# Cer 18:2;O2/24:2

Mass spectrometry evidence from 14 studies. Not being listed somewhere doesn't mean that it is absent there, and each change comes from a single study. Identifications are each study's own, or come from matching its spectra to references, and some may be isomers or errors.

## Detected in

  liver (Mus musculus) | 3 studies
  blood plasma (Homo sapiens) | 2 studies
  lung (Mus musculus) | 2 studies
  subcutaneous adipose tissue (Homo sapiens) | 1 study
  visceral adipose tissue (Homo sapiens) | 1 study
  esophagus (Homo sapiens) | 1 study
  bone (Homo sapiens) | 1 study
  aortic valve (Homo sapiens) | 1 study
  adrenal gland (Mus musculus) | 1 study
  kidney (Mus musculus) | 1 study
  small intestine (Mus musculus) | 1 study
  blood serum (Mus musculus) | 1 study
  lung (Mus musculus with Mycobacterium tuberculosis) | 1 study
  inguinal adipose tissue (Mus musculus) | 1 study
  perigonadal adipose tissue (Mus musculus) | 1 study
  liver tumor (Mus musculus) | 1 study

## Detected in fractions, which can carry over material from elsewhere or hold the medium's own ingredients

  heart, mitochondria (Mus musculus) | 1 study

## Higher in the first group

  fibrotic vs mildly diseased section — tricuspid aortic valve tissue from female patients with fibro-calcific aortic valve disease — 3.3x (n=6)
  calcific vs mildly diseased section — tricuspid aortic valve tissue from female patients with fibro-calcific aortic valve disease — 4.8x (n=6)
  calcific vs mildly diseased section — tricuspid aortic valve tissue from male patients with fibro-calcific aortic valve disease — 2.1x (n=8)
  calcific vs mildly diseased section — bicuspid aortic valve tissue from female patients with fibro-calcific aortic valve disease — 3x (n=4)
  deoxycholic acid in drinking water vs plain water, both on chow diet — serum of adult male C57BL/6 mice — 2.3x (n=11)
  obese vs lean, subcutaneous depot — subcutaneous white adipose tissue pools from humans — 3.4x (n=3)
  obese vs lean, visceral depot — visceral white adipose tissue pools from humans — 4.5x (n=3)